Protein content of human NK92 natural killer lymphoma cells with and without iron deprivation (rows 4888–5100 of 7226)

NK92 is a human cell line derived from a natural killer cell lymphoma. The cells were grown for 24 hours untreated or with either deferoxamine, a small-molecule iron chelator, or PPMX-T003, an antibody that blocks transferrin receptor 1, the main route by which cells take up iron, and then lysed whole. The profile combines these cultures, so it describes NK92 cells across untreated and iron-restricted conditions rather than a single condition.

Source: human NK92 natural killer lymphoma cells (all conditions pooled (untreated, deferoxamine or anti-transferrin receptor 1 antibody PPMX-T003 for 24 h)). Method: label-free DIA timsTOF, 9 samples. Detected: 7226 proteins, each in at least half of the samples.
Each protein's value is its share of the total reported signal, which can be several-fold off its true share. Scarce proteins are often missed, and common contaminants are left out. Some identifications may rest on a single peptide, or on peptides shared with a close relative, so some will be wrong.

gene	protein id	name	share (ppm)
ABCC4	O15439	ATP-binding cassette sub-family C member 4	21
TPST2	O60704	Protein-tyrosine sulfotransferase 2	21
IGFALS	P35858	Insulin-like growth factor-binding protein complex acid labile subunit	21
LMBR1	Q8WVP7	Limb region 1 protein homolog	21
C2orf69	Q8N8R5	Mitochondrial protein C2orf69	21
TLK1	Q9UKI8	Serine/threonine-protein kinase tousled-like 1	21
PMF1	Q6P1K2	Polyamine-modulated factor 1	21
NHLRC2	Q8NBF2	NHL repeat-containing protein 2	21
CCDC167	Q9P0B6	Coiled-coil domain-containing protein 167	21
CCNC	E5RI39	Cyclin-C	21
PYGM	P11217	Glycogen phosphorylase, muscle form	21
ALKBH1	Q13686	Nucleic acid dioxygenase ALKBH1	21
TOPBP1	Q92547	DNA topoisomerase 2-binding protein 1	21
RNF126	Q9BV68	E3 ubiquitin-protein ligase RNF126	21
LRR1	Q96L50	Leucine-rich repeat protein 1	21
ARL4C	P56559	ADP-ribosylation factor-like protein 4C	21
STX16	O14662	Syntaxin-16	21
CCDC137	Q6PK04	Coiled-coil domain-containing protein 137	21
DKFZp686J06205	A0A2R8Y7G7	RAB15, member RAS oncogene family	21
LYSMD3	Q7Z3D4	LysM and putative peptidoglycan-binding domain-containing protein 3	21
NEMP1	O14524	Nuclear envelope integral membrane protein 1	21
SLAMF6	Q96DU3	SLAM family member 6	21
FBXO5	Q9UKT4	F-box only protein 5	21
SAMD4B	Q66K25	SAMD4B protein	21
SUPT7L	O94864	STAGA complex 65 subunit gamma	21
AIM2	O14862	Interferon-inducible protein AIM2	21
AKAP10	O43572	A-kinase anchor protein 10, mitochondrial	21
MAP3K7	O43318	Mitogen-activated protein kinase kinase kinase 7	21
NSMCE3	Q96MG7	Non-structural maintenance of chromosomes element 3 homolog	21
SERINC1	Q9NRX5	Serine incorporator 1	21
MTBP	Q96DY7	Mdm2-binding protein	21
CLIP1	P30622	CAP-Gly domain-containing linker protein 1	21
PIKFYVE	Q9Y2I7	1-phosphatidylinositol 3-phosphate 5-kinase	21
POLR2L	P62875	DNA-directed RNA polymerases I, II, and III subunit RPABC5	21
C16orf87	Q6PH81	UPF0547 protein C16orf87	21
RALB	P11234	Ras-related protein Ral-B	21
CCDC88C	Q9P219	Protein Daple	21
ARMCX3	Q9UH62	Armadillo repeat-containing X-linked protein 3	20
LENG1	Q96BZ8	Leukocyte receptor cluster member 1	20
ITGB3BP	Q13352	Centromere protein R	20
RICTOR	Q6R327	Rapamycin-insensitive companion of mTOR	20
RABIF	P47224	Guanine nucleotide exchange factor MSS4	20
SQSTM1	Q13501	Sequestosome-1	20
PRKRIP1	Q9H875	PRKR-interacting protein 1	20
DPH1	Q9BZG8	2-(3-amino-3-carboxypropyl)histidine synthase subunit 1	20
SUPT20H	Q8NEM7	Transcription factor SPT20 homolog	20
PPP1R12C	Q9BZL4	Protein phosphatase 1 regulatory subunit 12C	20
KHDC4	Q7Z7F0	KH homology domain-containing protein 4	20
THG1L	Q9NWX6	Probable tRNA(His) guanylyltransferase	20
SPOUT1	Q5T280	28S rRNA (uridine-N(3))-methyltransferase	20
CREBBP	Q92793	CREB-binding protein	20
CD99	P14209	CD99 antigen	20
TENT2	Q6PIY7	Poly(A) RNA polymerase GLD2	20
HERC1	Q15751	Probable E3 ubiquitin-protein ligase HERC1	20
VAMP4	O75379	Vesicle-associated membrane protein 4	20
ZMAT2	Q96NC0	Zinc finger matrin-type protein 2	20
CPTP	Q5TA50	Ceramide-1-phosphate transfer protein	20
DPP8	Q6V1X1	Dipeptidyl peptidase 8	20
PDIA5	Q14554	Protein disulfide-isomerase A5	20
RSPRY1	Q96DX4	RING finger and SPRY domain-containing protein 1	20
ITK	Q08881	Tyrosine-protein kinase ITK/TSK	20
MRM3	Q9HC36	rRNA methyltransferase 3, mitochondrial	20
ZCCHC2	Q9C0B9	Zinc finger CCHC domain-containing protein 2	20
B4E1N7	B4E1N7	Myc proto-oncogene protein	20
PAPOLG	Q9BWT3	Poly(A) polymerase gamma	20
SLAIN2	Q9P270	SLAIN motif-containing protein 2	20
SNUPN	O95149	Snurportin-1	20
FAM169A	Q9Y6X4	Soluble lamin-associated protein of 75 kDa	20
INO80C	Q6PI98	INO80 complex subunit C	20
DDB2	Q92466	DNA damage-binding protein 2	20
NCR2	O95944	Natural cytotoxicity triggering receptor 2	20
ABLIM1	O14639	Actin-binding LIM protein 1	20
UQCC4	Q4G0I0	Ubiquinol-cytochrome c reductase complex assembly factor 4	20
TRIM22	D3DQT0	Tripartite motif-containing 22	20
CCDC134	Q9H6E4	Coiled-coil domain-containing protein 134	20
AHDC1	Q5TGY3	Transcription factor Gibbin	20
ARPP19	P56211	cAMP-regulated phosphoprotein 19	20
B3KU91	B3KU91	cDNA FLJ39381 fis, clone PERIC2000422, highly similar to HEAT repeat-containing protein 2	20
MAPKAPK2	P49137	MAP kinase-activated protein kinase 2	20
BNIP2	Q12982	BCL2/adenovirus E1B 19 kDa protein-interacting protein 2	20
EURL	Q9NYK6	Protein EURL homolog	20
MTIF2	P46199	Translation initiation factor IF-2, mitochondrial	20
TM7SF3	Q9NS93	Transmembrane 7 superfamily member 3	20
TIMM10B	Q9Y5J6	Mitochondrial import inner membrane translocase subunit Tim10 B	20
TAF7	Q15545	Transcription initiation factor TFIID subunit 7	20
RABEPK	Q7Z6M1	Rab9 effector protein with kelch motifs	20
RNF121	Q9H920	E3 ubiquitin ligase RNF121	20
NFYA	P23511	Nuclear transcription factor Y subunit alpha	20
TMEM131	Q92545	Transmembrane protein 131	20
PHKG2	P15735	Phosphorylase b kinase gamma catalytic chain, liver/testis isoform	20
ANAPC10	Q9UM13	Anaphase-promoting complex subunit 10	20
KLC2	Q9H0B6	Kinesin light chain 2	20
DEGS1	O15121	Sphingolipid delta(4)-desaturase DES1	20
METTL3	Q86U44	N(6)-adenosine-methyltransferase catalytic subunit METTL3	20
ADAP1	O75689	Arf-GAP with dual PH domain-containing protein 1	20
NSD3	Q9BZ95	Histone-lysine N-methyltransferase NSD3	20
DCAF12	Q5T6F0	DDB1- and CUL4-associated factor 12	20
FOXRED2	Q8IWF2	FAD-dependent oxidoreductase domain-containing protein 2	20
GIMAP1	Q8WWP7	GTPase IMAP family member 1	20
PEX1	O43933	Peroxisomal ATPase PEX1	20
MTPAP	Q9NVV4	Poly(A) RNA polymerase, mitochondrial	20
ATG13	O75143	Autophagy-related protein 13	20
B4DNW3	B4DNW3	cDNA FLJ51914, highly similar to Protein DEK	20
CCDC93	Q567U6	Coiled-coil domain-containing protein 93	20
B7Z505	B7Z505	Protein NDRG1	20
B4DTC3	B4DTC3	cDNA FLJ54150, highly similar to Heterogeneous nuclear ribonucleoprotein D0	20
POLE2	P56282	DNA polymerase epsilon subunit 2	20
PIN4	Q9Y237	Peptidyl-prolyl cis-trans isomerase NIMA-interacting 4	20
FSD1	Q9BTV5	Fibronectin type III and SPRY domain-containing protein 1	20
SREK1IP1	Q8N9Q2	Protein SREK1IP1	20
RAD1	O60671	Cell cycle checkpoint protein RAD1	20
NIPA2	Q8N8Q9	Magnesium transporter NIPA2	20
EIF4G3	A0A0A0MSA7	Eukaryotic translation initiation factor 4 gamma 3	20
CLCN4/CLCN5	P51793	H(+)/Cl(-) exchange transporter 4	20
XIAP	P98170	E3 ubiquitin-protein ligase XIAP	20
ANKLE2	Q86XL3	Ankyrin repeat and LEM domain-containing protein 2	20
CACUL1	Q86Y37	CDK2-associated and cullin domain-containing protein 1	20
BLOC1S1	P78537	Biogenesis of lysosome-related organelles complex 1 subunit 1	20
KIF3A	Q9Y496	Kinesin-like protein KIF3A	20
Q96DP0	Q96DP0	cDNA FLJ31479 fis, clone NT2NE2001634, moderately similar to NADH-UBIQUINONE OXIDOREDUCTASE 9 KD SUBUNIT	20
FN3KRP	Q9HA64	Ketosamine-3-kinase	20
RNPEPL1	Q9HAU8	Aminopeptidase RNPEPL1	20
PPP2R5A	Q15172	Serine/threonine-protein phosphatase 2A 56 kDa regulatory subunit alpha isoform	20
MCM8	Q9UJA3	DNA helicase MCM8	20
DPP7	Q9UHL4	Dipeptidyl peptidase 2	20
VPS13A	Q96RL7	Intermembrane lipid transfer protein VPS13A	20
KLF16	Q9BXK1	Krueppel-like factor 16	20
MTMR6	Q9Y217	Phosphatidylinositol-3,5-bisphosphate 3-phosphatase MTMR6	20
DONSON	Q9NYP3	Protein downstream neighbor of Son	20
RXRA	P19793	Retinoic acid receptor RXR-alpha	20
SFR1	Q86XK3	Swi5-dependent recombination DNA repair protein 1 homolog	20
FBXO45	P0C2W1	F-box/SPRY domain-containing protein 1	20
CAAP1	Q9H8G2	Caspase activity and apoptosis inhibitor 1	20
PCCA	P05165	Propionyl-CoA carboxylase alpha chain, mitochondrial	20
MMS22L	Q6ZRQ5	Protein MMS22-like	20
TFG	Q92734	Protein TFG	20
ARSA	P15289	Arylsulfatase A	20
DUSP5	Q16690	Dual specificity protein phosphatase 5	20
PIGA	P37287	Phosphatidylinositol N-acetylglucosaminyltransferase subunit A	20
GIMAP2	Q9UG22	GTPase IMAP family member 2	20
SREBF2	Q12772	Sterol regulatory element-binding protein 2	20
GGCT	O75223	Gamma-glutamylcyclotransferase	20
UBA7	P41226	Ubiquitin-like modifier-activating enzyme 7	20
DNAJC19	Q96DA6	Mitochondrial import inner membrane translocase subunit TIM14	19
GPX1	P07203	Glutathione peroxidase 1	19
RANGRF	Q9HD47	Ran guanine nucleotide release factor	19
ARG2	P78540	Arginase-2, mitochondrial	19
EIPR1	Q53HC9	EARP and GARP complex-interacting protein 1	19
ACTR6	Q9GZN1	Actin-related protein 6	19
SLC25A46	Q96AG3	Mitochondrial outer membrane protein SLC25A46	19
TIPIN	Q9BVW5	TIMELESS-interacting protein	19
RBMS1	P29558	RNA-binding motif, single-stranded-interacting protein 1	19
PLPP6	Q8IY26	Polyisoprenoid diphosphate/phosphate phosphohydrolase PLPP6	19
Q96HX3	Q96HX3	Dolichyl-diphosphooligosaccharide--protein glycosyltransferase subunit 1	19
G3BP1	Q13283	Ras GTPase-activating protein-binding protein 1	19
SASS6	Q6UVJ0	Spindle assembly abnormal protein 6 homolog	19
CDC25B	P30305	M-phase inducer phosphatase 2	19
RAD17	A0A0G2JPT5	RAD17 checkpoint clamp loader component	19
PPCS	Q9HAB8	Phosphopantothenate--cysteine ligase	19
PHF19	Q5T6S3	PHD finger protein 19	19
SLC15A4	Q8N697	Solute carrier family 15 member 4	19
PDK1	Q15118	[Pyruvate dehydrogenase (acetyl-transferring)] kinase isozyme 1, mitochondrial	19
CRIPT	Q9P021	Cysteine-rich PDZ-binding protein	19
TXNRD2	Q9NNW7	Thioredoxin reductase 2, mitochondrial	19
LIN54	Q6MZP7	Protein lin-54 homolog	19
ATP6	A0A0S3CR60	ATP synthase subunit a	19
ITGB1BP1	O14713	Integrin beta-1-binding protein 1	19
ZFAND1	Q8TCF1	AN1-type zinc finger protein 1	19
RNF167	Q9H6Y7	E3 ubiquitin-protein ligase RNF167	19
SFMBT1	Q9UHJ3	Scm-like with four MBT domains protein 1	19
SLC16A7	O60669	Monocarboxylate transporter 2	19
CDCA2	Q69YH5	Cell division cycle-associated protein 2	19
PEX13	Q92968	Peroxisomal membrane protein PEX13	19
MELK	Q14680	Maternal embryonic leucine zipper kinase	19
MIS12	Q9H081	Protein MIS12 homolog	19
PDRG1	Q9NUG6	p53 and DNA damage-regulated protein 1	19
PPP3CC	P48454	Serine/threonine-protein phosphatase 2B catalytic subunit gamma isoform	19
NFKBIB	Q15653	NF-kappa-B inhibitor beta	19
GALK2	Q01415	N-acetylgalactosamine kinase	19
SAMD1	Q6SPF0	Sterile alpha motif domain-containing protein 1	19
PTPN18	Q99952	Tyrosine-protein phosphatase non-receptor type 18	19
PER2	O15055	Period circadian protein homolog 2	19
PNISR	Q8TF01	Arginine/serine-rich protein PNISR	19
ARL2BP	Q9Y2Y0	ADP-ribosylation factor-like protein 2-binding protein	19
ABHD16A	O95870	Phosphatidylserine lipase ABHD16A	19
IK	Q13123	Protein Red	19
STX7	O15400	Syntaxin-7	19
PPP1R3F	Q6ZSY5	Protein phosphatase 1 regulatory subunit 3F	19
CEP152	O94986	Centrosomal protein of 152 kDa	19
TGFBR1	P36897	TGF-beta receptor type-1	19
WDR83	Q9BRX9	WD repeat domain-containing protein 83	19
DDHD2	O94830	Triacylglycerol hydrolase DDHD2	19
ATRX	P46100	Transcriptional regulator ATRX	19
GTF3A	Q92664	Transcription factor IIIA	19
APOBEC3D	Q96AK3	DNA dC->dU-editing enzyme APOBEC-3D	19
PARVG	Q9HBI0	Gamma-parvin	19
ICE1	Q9Y2F5	Little elongation complex subunit 1	19
TMEM161B	Q8NDZ6	Transmembrane protein 161B	19
LRRC14	Q15048	Leucine-rich repeat-containing protein 14	19
ABITRAM	Q9NX38	Protein Abitram	19
SCAMP1	O15126	Secretory carrier-associated membrane protein 1	19
SLC25A39	Q9BZJ4	Mitochondrial glutathione transporter SLC25A39	19
NOTCH1	P46531	Neurogenic locus notch homolog protein 1	19
AP5B1	Q2VPB7	AP-5 complex subunit beta-1	19
C9orf40	Q8IXQ3	Uncharacterized protein C9orf40	19
SLC25A14	O95258	Brain mitochondrial carrier protein 1	19
AVEN	Q9NQS1	Cell death regulator Aven	19
PAN3	Q58A45	PAN2-PAN3 deadenylation complex subunit PAN3	19
NAB1	Q13506	NGFI-A-binding protein 1	19
TTC14	Q96N46	Tetratricopeptide repeat protein 14	19
FNDC3B	Q53EP0	Fibronectin type III domain-containing protein 3B	19
SMIM26	A0A096LP01	Small integral membrane protein 26	19
BPTF	A0A2R8Y7Q1	Bromodomain PHD finger transcription factor	19